Title: Nudix hydrolase 5 (NUDT5) in Canis lupus [J9NXJ1]

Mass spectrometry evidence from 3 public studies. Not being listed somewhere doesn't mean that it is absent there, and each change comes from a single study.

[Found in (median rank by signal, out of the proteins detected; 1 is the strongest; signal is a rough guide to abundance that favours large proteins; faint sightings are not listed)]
* endothelial colony-forming cells  #1400 of 7200 (1 study)
* SI-6 cells (Canis lupus familiaris with Influenza A virus)  #840 of 1300 (1 study)
* MDCK cells (Canis lupus familiaris with Influenza A virus)  #930 of 1300 (1 study)

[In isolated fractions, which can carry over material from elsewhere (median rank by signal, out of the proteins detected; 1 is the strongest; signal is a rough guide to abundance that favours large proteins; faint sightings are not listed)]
* duodenum, mucus  #680 of 3300 (1 study)
* jejunum, mucus  #870 of 3500 (1 study)
* distal colon, mucus  #900 of 3600 (1 study)
* cecum, mucus  #800 of 2700 (1 study)
* proximal colon, mucus  #880 of 3200 (1 study)